## HERC2 Uncharacterized protein in Gallus gallus [E1BW48]

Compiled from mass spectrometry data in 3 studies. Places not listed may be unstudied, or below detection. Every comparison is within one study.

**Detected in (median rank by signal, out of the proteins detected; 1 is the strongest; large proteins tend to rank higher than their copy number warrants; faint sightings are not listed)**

* DT40 cells | #2900 of 6100 (1 study)
* chondrogenic micromass culture | #3400 of 5900 (1 study)
* brain | #4000 of 6300 (1 study)

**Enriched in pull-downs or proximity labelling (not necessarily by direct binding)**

* anti-GFP pull-down of PCM1-GFP vs IgG control pull-down [pull-downs of centriolar satellites from sucrose gradient fractions of chicken DT40 cells expressing PCM1-GFP]: 13000x (n=5)
* anti-GFP pull-down of PCM1-GFP vs IgG control pull-down, in STIL knockout cells [pull-downs of centriolar satellites from sucrose gradient fractions of chicken STIL knockout DT40 cells expressing PCM1-GFP]: 25000x (n=4)
* anti-GFP pull-down of PCM1-GFP vs IgG control pull-down, in CEP152 knockout cells [pull-downs of centriolar satellites from sucrose gradient fractions of chicken CEP152 knockout DT40 cells expressing PCM1-GFP]: 3900x (n=3)